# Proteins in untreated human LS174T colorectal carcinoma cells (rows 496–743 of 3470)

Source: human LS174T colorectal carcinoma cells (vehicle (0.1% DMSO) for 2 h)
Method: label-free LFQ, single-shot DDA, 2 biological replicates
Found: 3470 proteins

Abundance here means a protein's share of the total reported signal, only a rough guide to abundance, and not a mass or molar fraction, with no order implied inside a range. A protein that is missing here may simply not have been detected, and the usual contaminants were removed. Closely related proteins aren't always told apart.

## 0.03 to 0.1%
{"gene": "ACAT1", "protein_id": "P24752", "description": "Acetyl-CoA acetyltransferase, mitochondrial"}
{"gene": "ACO2", "protein_id": "Q99798", "description": "Aconitate hydratase, mitochondrial"}
{"gene": "AIFM1", "protein_id": "O95831", "description": "Apoptosis-inducing factor 1, mitochondrial"}
{"gene": "ANP32A", "protein_id": "P39687", "description": "Acidic leucine-rich nuclear phosphoprotein 32 family member A"}
{"gene": "ANXA11", "protein_id": "P50995", "description": "Annexin A11"}
{"gene": "ANXA3", "protein_id": "P12429", "description": "Annexin A3"}
{"gene": "ARCN1", "protein_id": "P48444", "description": "Coatomer subunit delta"}
{"gene": "ATP5F1C", "protein_id": "P36542", "description": "ATP synthase F(1) complex subunit gamma, mitochondrial"}
{"gene": "ATPAF1", "protein_id": "Q5TC12", "description": "ATP synthase mitochondrial F1 complex assembly factor 1"}
{"gene": "CAPNS1", "protein_id": "P04632", "description": "Calpain small subunit 1"}
{"gene": "CAT", "protein_id": "P04040", "description": "Catalase"}
{"gene": "CHORDC1", "protein_id": "Q9UHD1", "description": "Cysteine and histidine-rich domain-containing protein 1"}
{"gene": "CNN2", "protein_id": "Q99439", "description": "Calponin-2"}
{"gene": "CORO1B", "protein_id": "Q9BR76", "description": "Coronin-1B"}
{"gene": "COX4I1", "protein_id": "P13073", "description": "Cytochrome c oxidase subunit 4 isoform 1, mitochondrial"}
{"gene": "CPNE3", "protein_id": "O75131", "description": "Copine-3"}
{"gene": "CTSD", "protein_id": "P07339", "description": "Cathepsin D"}
{"gene": "CTTN", "protein_id": "Q14247", "description": "Src substrate cortactin"}
{"gene": "DDAH1", "protein_id": "O94760", "description": "N(G),N(G)-dimethylarginine dimethylaminohydrolase 1"}
{"gene": "DLD", "protein_id": "P09622", "description": "Dihydrolipoyl dehydrogenase, mitochondrial"}
{"gene": "DUT", "protein_id": "P33316", "description": "Deoxyuridine 5'-triphosphate nucleotidohydrolase, mitochondrial"}
{"gene": "DYNLL2", "protein_id": "Q96FJ2", "description": "Dynein light chain 2, cytoplasmic"}
{"gene": "EIF2S1", "protein_id": "P05198", "description": "Eukaryotic translation initiation factor 2 subunit 1"}
{"gene": "EIF3E", "protein_id": "P60228", "description": "Eukaryotic translation initiation factor 3 subunit E"}
{"gene": "EIF3F", "protein_id": "O00303", "description": "Eukaryotic translation initiation factor 3 subunit F"}
{"gene": "EIF4G2", "protein_id": "P78344", "description": "Eukaryotic translation initiation factor 4 gamma 2"}
{"gene": "ETFB", "protein_id": "P38117", "description": "Electron transfer flavoprotein subunit beta"}
{"gene": "FEN1", "protein_id": "P39748", "description": "Flap endonuclease 1"}
{"gene": "FKBP1A", "protein_id": "P62942", "description": "Peptidyl-prolyl cis-trans isomerase FKBP1A"}
{"gene": "GCN1", "protein_id": "Q92616", "description": "Stalled ribosome sensor GCN1"}
{"gene": "GLUD1/GLUD2", "protein_id": "P00367", "description": "Glutamate dehydrogenase 1, mitochondrial"}
{"gene": "GNB1", "protein_id": "P62873", "description": "Guanine nucleotide-binding protein G(I)/G(S)/G(T) subunit beta-1"}
{"gene": "GOT1", "protein_id": "P17174", "description": "Aspartate aminotransferase, cytoplasmic"}
{"gene": "HADHA", "protein_id": "P40939", "description": "Trifunctional enzyme subunit alpha, mitochondrial"}
{"gene": "HMGA1", "protein_id": "P17096", "description": "High mobility group protein HMG-I/HMG-Y"}
{"gene": "ITGB1", "protein_id": "P05556", "description": "Integrin beta-1"}
{"gene": "KARS1", "protein_id": "Q15046", "description": "Lysine--tRNA ligase"}
{"gene": "KPNA2", "protein_id": "P52292", "description": "Importin subunit alpha-1"}
{"gene": "LGALS3BP", "protein_id": "Q08380", "description": "Galectin-3-binding protein"}
{"gene": "LMNB2", "protein_id": "Q03252", "description": "Lamin-B2"}
{"gene": "LONP1", "protein_id": "P36776", "description": "Lon protease homolog, mitochondrial"}
{"gene": "METAP2", "protein_id": "P50579", "description": "Methionine aminopeptidase 2"}
{"gene": "MSN", "protein_id": "P26038", "description": "Moesin"}
{"gene": "MVP", "protein_id": "Q14764", "description": "Major vault protein"}
{"gene": "MYL1/MYL3", "protein_id": "P05976", "description": "Myosin light chain 1/3, skeletal muscle isoform"}
{"gene": "NOP58", "protein_id": "Q9Y2X3", "description": "Nucleolar protein 58"}
{"gene": "NPEPPS", "protein_id": "P55786", "description": "Puromycin-sensitive aminopeptidase"}
{"gene": "NQO1", "protein_id": "P15559", "description": "NAD(P)H dehydrogenase [quinone] 1"}
{"gene": "NSUN2", "protein_id": "Q08J23", "description": "RNA cytosine C(5)-methyltransferase NSUN2"}
{"gene": "PAFAH1B3", "protein_id": "Q15102", "description": "Platelet-activating factor acetylhydrolase IB subunit alpha1"}
{"gene": "PAGE1", "protein_id": "O75459", "description": "P antigen family member 1"}
{"gene": "PAK2", "protein_id": "Q13177", "description": "Serine/threonine-protein kinase PAK 2"}
{"gene": "PFAS", "protein_id": "O15067", "description": "Phosphoribosylformylglycinamidine synthase"}
{"gene": "PIGR", "protein_id": "P01833", "description": "Polymeric immunoglobulin receptor"}
{"gene": "PKP2", "protein_id": "Q99959", "description": "Plakophilin-2"}
{"gene": "PPM1G", "protein_id": "O15355", "description": "Protein phosphatase 1G"}
{"gene": "PPP2CA", "protein_id": "P67775", "description": "Serine/threonine-protein phosphatase 2A catalytic subunit alpha isoform"}
{"gene": "PRDX4", "protein_id": "Q13162", "description": "Peroxiredoxin-4"}
{"gene": "PRPS2", "protein_id": "P11908", "description": "Ribose-phosphate pyrophosphokinase 2"}
{"gene": "PSAP", "protein_id": "P07602", "description": "Prosaposin"}
{"gene": "PSMB2", "protein_id": "P49721", "description": "Proteasome subunit beta type-2"}
{"gene": "PSMC3", "protein_id": "P17980", "description": "26S proteasome regulatory subunit 6A"}
{"gene": "RAB1B", "protein_id": "Q9H0U4", "description": "Ras-related protein Rab-1B"}
{"gene": "RAC1", "protein_id": "P63000", "description": "Ras-related C3 botulinum toxin substrate 1"}
{"gene": "RANGAP1", "protein_id": "P46060", "description": "Ran GTPase-activating protein 1"}
{"gene": "RBBP7", "protein_id": "Q16576", "description": "Histone-binding protein RBBP7"}
{"gene": "RBM14", "protein_id": "Q96PK6", "description": "RNA-binding protein 14"}
{"gene": "RCC2", "protein_id": "Q9P258", "description": "Protein RCC2"}
{"gene": "RPL14", "protein_id": "P50914", "description": "Large ribosomal subunit protein eL14"}
{"gene": "RPL22L1", "protein_id": "Q6P5R6", "description": "Ribosomal protein eL22-like"}
{"gene": "RPL24", "protein_id": "P83731", "description": "Large ribosomal subunit protein eL24"}
{"gene": "RPL34", "protein_id": "P49207", "description": "Large ribosomal subunit protein eL34"}
{"gene": "RPL35A", "protein_id": "P18077", "description": "Large ribosomal subunit protein eL33"}
{"gene": "RPL37A", "protein_id": "P61513", "description": "Large ribosomal subunit protein eL43"}
{"gene": "RPS10/RPS10P5", "protein_id": "P46783", "description": "Small ribosomal subunit protein eS10"}
{"gene": "S100A14", "protein_id": "Q9HCY8", "description": "Protein S100-A14"}
{"gene": "SARNP", "protein_id": "P82979", "description": "SAP domain-containing ribonucleoprotein"}
{"gene": "SCP2", "protein_id": "P22307", "description": "Sterol carrier protein 2"}
{"gene": "SDHA", "protein_id": "P31040", "description": "Succinate dehydrogenase [ubiquinone] flavoprotein subunit, mitochondrial"}
{"gene": "SEPTIN9", "protein_id": "Q9UHD8", "description": "Septin-9"}
{"gene": "SERPINH1", "protein_id": "P50454", "description": "Serpin H1"}
{"gene": "SNU13", "protein_id": "P55769", "description": "NHP2-like protein 1"}
{"gene": "SORD", "protein_id": "Q00796", "description": "Sorbitol dehydrogenase"}
{"gene": "SRRT", "protein_id": "Q9BXP5", "description": "Serrate RNA effector molecule homolog"}
{"gene": "SRSF2", "protein_id": "Q01130", "description": "Serine/arginine-rich splicing factor 2"}
{"gene": "SSRP1", "protein_id": "Q08945", "description": "FACT complex subunit SSRP1"}
{"gene": "SUGT1", "protein_id": "Q9Y2Z0", "description": "Protein SGT1 homolog"}
{"gene": "SUPT16H", "protein_id": "Q9Y5B9", "description": "FACT complex subunit SPT16"}
{"gene": "THRAP3", "protein_id": "Q9Y2W1", "description": "Thyroid hormone receptor-associated protein 3"}
{"gene": "TMPO", "protein_id": "P42166", "description": "Lamina-associated polypeptide 2, isoform alpha"}
{"gene": "TNPO1", "protein_id": "Q92973", "description": "Transportin-1"}
{"gene": "U2AF1", "protein_id": "Q01081", "description": "Splicing factor U2AF 35 kDa subunit"}
{"gene": "UBAP2L", "protein_id": "Q14157", "description": "Ubiquitin-associated protein 2-like"}
{"gene": "USP5", "protein_id": "P45974", "description": "Ubiquitin carboxyl-terminal hydrolase 5"}
{"gene": "WARS1", "protein_id": "P23381", "description": "Tryptophan--tRNA ligase, cytoplasmic"}
{"gene": "YWHAG", "protein_id": "P61981", "description": "14-3-3 protein gamma"}

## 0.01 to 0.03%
{"gene": "ABCE1", "accession": "P61221", "protein": "ATP-binding cassette sub-family E member 1"}
{"gene": "ACAT2", "accession": "Q9BWD1", "protein": "Acetyl-CoA acetyltransferase, cytosolic"}
{"gene": "ACOT7", "accession": "O00154", "protein": "Cytosolic acyl coenzyme A thioester hydrolase"}
{"gene": "ADAR", "accession": "P55265", "protein": "Double-stranded RNA-specific adenosine deaminase"}
{"gene": "ADIRF", "accession": "Q15847", "protein": "Adipogenesis regulatory factor"}
{"gene": "AGPS", "accession": "O00116", "protein": "Alkyldihydroxyacetonephosphate synthase, peroxisomal"}
{"gene": "AHSA1", "accession": "O95433", "protein": "Activator of 90 kDa heat shock protein ATPase homolog 1"}
{"gene": "AK1", "accession": "P00568", "protein": "Adenylate kinase isoenzyme 1"}
{"gene": "AK2", "accession": "P54819", "protein": "Adenylate kinase 2, mitochondrial"}
{"gene": "AKR1C3", "accession": "P42330", "protein": "Aldo-keto reductase family 1 member C3"}
{"gene": "ALDH9A1", "accession": "P49189", "protein": "4-trimethylaminobutyraldehyde dehydrogenase"}
{"gene": "ANXA5", "accession": "P08758", "protein": "Annexin A5"}
{"gene": "ANXA7", "accession": "P20073", "protein": "Annexin A7"}
{"gene": "API5", "accession": "Q9BZZ5", "protein": "Apoptosis inhibitor 5"}
{"gene": "APRT", "accession": "P07741", "protein": "Adenine phosphoribosyltransferase"}
{"gene": "ARF4", "accession": "P18085", "protein": "ADP-ribosylation factor 4"}
{"gene": "ARPC1B", "accession": "O15143", "protein": "Actin-related protein 2/3 complex subunit 1B"}
{"gene": "ARPC2", "accession": "O15144", "protein": "Actin-related protein 2/3 complex subunit 2"}
{"gene": "ASNS", "accession": "P08243", "protein": "Asparagine synthetase [glutamine-hydrolyzing]"}
{"gene": "ATAD3A", "accession": "Q9NVI7", "protein": "ATPase family AAA domain-containing protein 3A"}
{"gene": "ATP5PB", "accession": "P24539", "protein": "ATP synthase peripheral stalk subunit b, mitochondrial"}
{"gene": "ATP6V1A", "accession": "P38606", "protein": "V-type proton ATPase catalytic subunit A"}
{"gene": "ATXN2L", "accession": "Q8WWM7", "protein": "Ataxin-2-like protein"}
{"gene": "BANF1", "accession": "O75531", "protein": "Barrier-to-autointegration factor"}
{"gene": "BCLAF1", "accession": "Q9NYF8", "protein": "Bcl-2-associated transcription factor 1"}
{"gene": "BTF3", "accession": "P20290", "protein": "Transcription factor BTF3"}
{"gene": "BUB3", "accession": "O43684", "protein": "Mitotic checkpoint protein BUB3"}
{"gene": "CAD", "accession": "P27708", "protein": "Multifunctional protein CAD"}
{"gene": "CAST", "accession": "P20810", "protein": "Calpastatin"}
{"gene": "CBX5", "accession": "P45973", "protein": "Chromobox protein homolog 5"}
{"gene": "CCAR2", "accession": "Q8N163", "protein": "Cell cycle and apoptosis regulator protein 2"}
{"gene": "CDC37", "accession": "Q16543", "protein": "Hsp90 co-chaperone Cdc37"}
{"gene": "CDC42", "accession": "P60953", "protein": "Cell division control protein 42 homolog"}
{"gene": "CDH17", "accession": "Q12864", "protein": "Cadherin-17"}
{"gene": "CDK1", "accession": "P06493", "protein": "Cyclin-dependent kinase 1"}
{"gene": "CDV3", "accession": "Q9UKY7", "protein": "Protein CDV3 homolog"}
{"gene": "CHD4", "accession": "Q14839", "protein": "Chromodomain-helicase-DNA-binding protein 4"}
{"gene": "CKAP5", "accession": "Q14008", "protein": "Cytoskeleton-associated protein 5"}
{"gene": "CNPY2", "accession": "Q9Y2B0", "protein": "Protein canopy homolog 2"}
{"gene": "COPG1", "accession": "Q9Y678", "protein": "Coatomer subunit gamma-1"}
{"gene": "CORO1C", "accession": "Q9ULV4", "protein": "Coronin-1C"}
{"gene": "CRYZ", "accession": "Q08257", "protein": "Quinone oxidoreductase"}
{"gene": "CSNK2A1/CSNK2A3", "accession": "P68400", "protein": "Casein kinase II subunit alpha"}
{"gene": "CSRP1", "accession": "P21291", "protein": "Cysteine and glycine-rich protein 1"}
{"gene": "CTPS1", "accession": "P17812", "protein": "CTP synthase 1"}
{"gene": "DDX39B", "accession": "Q13838", "protein": "Spliceosome RNA helicase DDX39B"}
{"gene": "DDX46", "accession": "Q7L014", "protein": "Probable ATP-dependent RNA helicase DDX46"}
{"gene": "DECR1", "accession": "Q16698", "protein": "2,4-dienoyl-CoA reductase [(3E)-enoyl-CoA-producing], mitochondrial"}
{"gene": "DEK", "accession": "P35659", "protein": "Protein DEK"}
{"gene": "DPP3", "accession": "Q9NY33", "protein": "Dipeptidyl peptidase 3"}
{"gene": "EIF1", "accession": "P41567", "protein": "Eukaryotic translation initiation factor 1"}
{"gene": "EIF1AX", "accession": "P47813", "protein": "Eukaryotic translation initiation factor 1A, X-chromosomal"}
{"gene": "EIF3H", "accession": "O15372", "protein": "Eukaryotic translation initiation factor 3 subunit H"}
{"gene": "EIF3K", "accession": "Q9UBQ5", "protein": "Eukaryotic translation initiation factor 3 subunit K"}
{"gene": "EIF3M", "accession": "Q7L2H7", "protein": "Eukaryotic translation initiation factor 3 subunit M"}
{"gene": "EIF4B", "accession": "P23588", "protein": "Eukaryotic translation initiation factor 4B"}
{"gene": "EIF4E", "accession": "P06730", "protein": "Eukaryotic translation initiation factor 4E"}
{"gene": "EIF5", "accession": "P55010", "protein": "Eukaryotic translation initiation factor 5"}
{"gene": "ERP29", "accession": "P30040", "protein": "Endoplasmic reticulum resident protein 29"}
{"gene": "ESD", "accession": "P10768", "protein": "S-formylglutathione hydrolase"}
{"gene": "ETF1", "accession": "P62495", "protein": "Eukaryotic peptide chain release factor subunit 1"}
{"gene": "FARSB", "accession": "Q9NSD9", "protein": "Phenylalanine--tRNA ligase beta subunit"}
{"gene": "FUBP3", "accession": "Q96I24", "protein": "Far upstream element-binding protein 3"}
{"gene": "GLOD4", "accession": "Q9HC38", "protein": "Glyoxalase domain-containing protein 4"}
{"gene": "GSPT1", "accession": "P15170", "protein": "Eukaryotic peptide chain release factor GTP-binding subunit ERF3A"}
{"gene": "GSTK1", "accession": "Q9Y2Q3", "protein": "Glutathione S-transferase kappa 1"}
{"gene": "GSTM3", "accession": "P21266", "protein": "Glutathione S-transferase Mu 3"}
{"gene": "GSTO1", "accession": "P78417", "protein": "Glutathione S-transferase omega-1"}
{"gene": "GTF2I", "accession": "P78347", "protein": "General transcription factor II-I"}
{"gene": "HADH", "accession": "Q16836", "protein": "Hydroxyacyl-coenzyme A dehydrogenase, mitochondrial"}
{"gene": "HADHB", "accession": "P55084", "protein": "Trifunctional enzyme subunit beta, mitochondrial"}
{"gene": "HDAC2", "accession": "Q92769", "protein": "Histone deacetylase 2"}
{"gene": "HNRNPH3", "accession": "P31942", "protein": "Heterogeneous nuclear ribonucleoprotein H3"}
{"gene": "HSPH1", "accession": "Q92598", "protein": "Heat shock protein 105 kDa"}
{"gene": "HYOU1", "accession": "Q9Y4L1", "protein": "Hypoxia up-regulated protein 1"}
{"gene": "IARS2", "accession": "Q9NSE4", "protein": "Isoleucine--tRNA ligase, mitochondrial"}
{"gene": "IDE", "accession": "P14735", "protein": "Insulin-degrading enzyme"}
{"gene": "JPT1", "accession": "Q9UK76", "protein": "Jupiter microtubule associated homolog 1"}
{"gene": "LASP1", "accession": "Q14847", "protein": "LIM and SH3 domain protein 1"}
{"gene": "LRRFIP1", "accession": "Q32MZ4", "protein": "Leucine-rich repeat flightless-interacting protein 1"}
{"gene": "MANF", "accession": "P55145", "protein": "Mesencephalic astrocyte-derived neurotrophic factor"}
{"gene": "MARCKSL1", "accession": "P49006", "protein": "MARCKS-related protein"}
{"gene": "METAP1", "accession": "P53582", "protein": "Methionine aminopeptidase 1"}
{"gene": "MISP", "accession": "Q8IVT2", "protein": "Mitotic interactor and substrate of PLK1"}
{"gene": "MYO1C", "accession": "O00159", "protein": "Unconventional myosin-Ic"}
{"gene": "NAMPT", "accession": "P43490", "protein": "Nicotinamide phosphoribosyltransferase"}
{"gene": "NANS", "accession": "Q9NR45", "protein": "N-acetylneuraminate-9-phosphate synthase"}
{"gene": "NDUFAB1", "accession": "O14561", "protein": "Acyl carrier protein, mitochondrial"}
{"gene": "NOLC1", "accession": "Q14978", "protein": "Nucleolar and coiled-body phosphoprotein 1"}
{"gene": "NOP56", "accession": "O00567", "protein": "Nucleolar protein 56"}
{"gene": "NUDT21", "accession": "O43809", "protein": "Cleavage and polyadenylation specificity factor subunit 5"}
{"gene": "NUDT5", "accession": "Q9UKK9", "protein": "ADP-sugar pyrophosphatase"}
{"gene": "NUP93", "accession": "Q8N1F7", "protein": "Nuclear pore complex protein Nup93"}
{"gene": "OSBP", "accession": "P22059", "protein": "Oxysterol-binding protein 1"}
{"gene": "PABPC4", "accession": "Q13310", "protein": "Polyadenylate-binding protein 4"}
{"gene": "PAPSS2", "accession": "O95340", "protein": "Bifunctional 3'-phosphoadenosine 5'-phosphosulfate synthase 2"}
{"gene": "PDHB", "accession": "P11177", "protein": "Pyruvate dehydrogenase E1 component subunit beta, mitochondrial"}
{"gene": "PDLIM1", "accession": "O00151", "protein": "PDZ and LIM domain protein 1"}
{"gene": "PFKL", "accession": "P17858", "protein": "ATP-dependent 6-phosphofructokinase, liver type"}
{"gene": "PFKP", "accession": "Q01813", "protein": "ATP-dependent 6-phosphofructokinase, platelet type"}
{"gene": "PGM2", "accession": "Q96G03", "protein": "Phosphopentomutase"}
{"gene": "PKP3", "accession": "Q9Y446", "protein": "Plakophilin-3"}
{"gene": "PLS1", "accession": "Q14651", "protein": "Plastin-1"}
{"gene": "PPA2", "accession": "Q9H2U2", "protein": "Inorganic pyrophosphatase 2, mitochondrial"}
{"gene": "PPIF", "accession": "P30405", "protein": "Peptidyl-prolyl cis-trans isomerase F, mitochondrial"}
{"gene": "PREP", "accession": "P48147", "protein": "Prolyl endopeptidase"}
{"gene": "PSMB4", "accession": "P28070", "protein": "Proteasome subunit beta type-4"}
{"gene": "PSMD12", "accession": "O00232", "protein": "26S proteasome non-ATPase regulatory subunit 12"}
{"gene": "PSMD7", "accession": "P51665", "protein": "26S proteasome non-ATPase regulatory subunit 7"}
{"gene": "PSME2", "accession": "Q9UL46", "protein": "Proteasome activator complex subunit 2"}
{"gene": "PSPC1", "accession": "Q8WXF1", "protein": "Paraspeckle component 1"}
{"gene": "PUF60", "accession": "Q9UHX1", "protein": "Poly(U)-binding-splicing factor PUF60"}
{"gene": "RALY", "accession": "Q9UKM9", "protein": "RNA-binding protein Raly"}
{"gene": "RBM25", "accession": "P49756", "protein": "RNA-binding protein 25"}
{"gene": "REG1A", "accession": "P05451", "protein": "Lithostathine-1-alpha"}
{"gene": "RPL22", "accession": "P35268", "protein": "Large ribosomal subunit protein eL22"}
{"gene": "RPL28", "accession": "P46779", "protein": "Large ribosomal subunit protein eL28"}
{"gene": "RPS15", "accession": "P62841", "protein": "Small ribosomal subunit protein uS19"}
{"gene": "RRM1", "accession": "P23921", "protein": "Ribonucleoside-diphosphate reductase large subunit"}
{"gene": "RSL1D1", "accession": "O76021", "protein": "Ribosomal L1 domain-containing protein 1"}
{"gene": "S100A16", "accession": "Q96FQ6", "protein": "Protein S100-A16"}
{"gene": "S100P", "accession": "P25815", "protein": "Protein S100-P"}
{"gene": "SARS1", "accession": "P49591", "protein": "Serine--tRNA ligase, cytoplasmic"}
{"gene": "SELENBP1", "accession": "Q13228", "protein": "Methanethiol oxidase"}
{"gene": "SEPTIN11", "accession": "Q9NVA2", "protein": "Septin-11"}
{"gene": "SEPTIN7", "accession": "Q16181", "protein": "Septin-7"}
{"gene": "SERPINB6", "accession": "P35237", "protein": "Serpin B6"}
{"gene": "SF1", "accession": "Q15637", "protein": "Splicing factor 1"}
{"gene": "SF3A3", "accession": "Q12874", "protein": "Splicing factor 3A subunit 3"}
{"gene": "SLIRP", "accession": "Q9GZT3", "protein": "SRA stem-loop-interacting RNA-binding protein, mitochondrial"}
{"gene": "SMC1A", "accession": "Q14683", "protein": "Structural maintenance of chromosomes protein 1A"}
{"gene": "SMC2", "accession": "O95347", "protein": "Structural maintenance of chromosomes protein 2"}
{"gene": "SNRNP70", "accession": "P08621", "protein": "U1 small nuclear ribonucleoprotein 70 kDa"}
{"gene": "SNRPD1", "accession": "P62314", "protein": "Small nuclear ribonucleoprotein Sm D1"}
{"gene": "SNRPF", "accession": "P62306", "protein": "Small nuclear ribonucleoprotein F"}
{"gene": "SQOR", "accession": "Q9Y6N5", "protein": "Sulfide:quinone oxidoreductase, mitochondrial"}
{"gene": "SRI", "accession": "P30626", "protein": "Sorcin"}
{"gene": "STMN1", "accession": "P16949", "protein": "Stathmin"}
{"gene": "SUCLG2", "accession": "Q96I99", "protein": "Succinate--CoA ligase [GDP-forming] subunit beta, mitochondrial"}
{"gene": "TPD52", "accession": "P55327", "protein": "Tumor protein D52"}
{"gene": "TRA2B", "accession": "P62995", "protein": "Transformer-2 protein homolog beta"}
{"gene": "TTLL12", "accession": "Q14166", "protein": "Tubulin--tyrosine ligase-like protein 12"}
{"gene": "TUBA4A", "accession": "P68366", "protein": "Tubulin alpha-4A chain"}
{"gene": "U2AF2", "accession": "P26368", "protein": "Splicing factor U2AF 65 kDa subunit"}
{"gene": "UBE2I", "accession": "P63279", "protein": "SUMO-conjugating enzyme UBC9"}
{"gene": "UBE2L3/UBE2L5", "accession": "P68036", "protein": "Ubiquitin-conjugating enzyme E2 L3"}
{"gene": "USO1", "accession": "O60763", "protein": "General vesicular transport factor p115"}
{"gene": "USP7", "accession": "Q93009", "protein": "Ubiquitin carboxyl-terminal hydrolase 7"}
{"gene": "VASP", "accession": "P50552", "protein": "Vasodilator-stimulated phosphoprotein"}
{"gene": "VDAC3", "accession": "Q9Y277", "protein": "Non-selective voltage-gated ion channel VDAC3"}
{"gene": "VPS35", "accession": "Q96QK1", "protein": "Vacuolar protein sorting-associated protein 35"}
{"gene": "XPNPEP1", "accession": "Q9NQW7", "protein": "Xaa-Pro aminopeptidase 1"}